**Xylonic acid**

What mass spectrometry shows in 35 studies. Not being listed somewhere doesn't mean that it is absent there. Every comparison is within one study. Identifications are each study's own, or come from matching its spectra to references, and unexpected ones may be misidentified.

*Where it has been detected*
blood serum (Mus musculus) | 6 studies
liver (Mus musculus) | 5 studies
lung (Mus musculus) | 3 studies
leaf (Arabidopsis thaliana) | 2 studies
kidney (Mus musculus) | 2 studies
heart (Mus musculus) | 2 studies
seedling shoots (Arabidopsis thaliana) | 1 study
inflorescence (Arabidopsis thaliana) | 1 study
root (Arabidopsis thaliana) | 1 study
mother bulb (Corydalis yanhusuo) | 1 study
son bulb (Corydalis yanhusuo) | 1 study
fruit (Eriobotrya japonica) | 1 study
feces (Felis catus) | 1 study
scalp (Homo sapiens) | 1 study
blood plasma (Homo sapiens) | 1 study
blood serum (Homo sapiens) | 1 study
liver (Homo sapiens) | 1 study
UOK262 cells (Homo sapiens) | 1 study
prostate tumor xenograft (Homo sapiens with Mus musculus) | 1 study
red blood cells (Homo sapiens) | 1 study
pupa (Megachile rotundata) | 1 study
hindbrain (Mus musculus) | 1 study
cecal contents (Mus musculus with Clostridium sporogenes) | 1 study
feces (Mus musculus with Clostridium sporogenes) | 1 study
urine (Mus musculus) | 1 study
fetal brain (Mus musculus) | 1 study
fetal heart (Mus musculus) | 1 study
leaf (Nicotiana tabacum) | 1 study
leaf (Nicotiana tabacum with Cucumber mosaic virus) | 1 study
fruit (Phoenix dactylifera) | 1 study
fruit (Prunus armeniaca) | 1 study
esophageal epithelium (Rattus norvegicus) | 1 study
cultured cells (Trypanosoma brucei brucei) | 1 study
tadpole (Xenopus tropicalis) | 1 study
cultured cells (microbial community) | 1 study

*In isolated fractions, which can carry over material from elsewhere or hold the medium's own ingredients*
reactor water, culture medium (microbial community) | 1 study

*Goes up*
melanized pupae vs red-eye pupae, in whole pupae of the alfalfa leafcutting bee Megachile rotundata: 5.8-fold (n=20)
maturity period vs expansion period, in son bulbs of field-grown Corydalis yanhusuo: 1.7-fold (n=3)

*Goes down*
MIPS15 (1 µM, 5 h) vs DMSO, in cultured bloodstream-form Trypanosoma brucei brucei strain 427 cells: 1.8-fold (n=4)
ozone (2 ppm, 3 h) vs room air in db/db mice, in lungs of 10-week-old female db/db mice: 1.6-fold (n=8)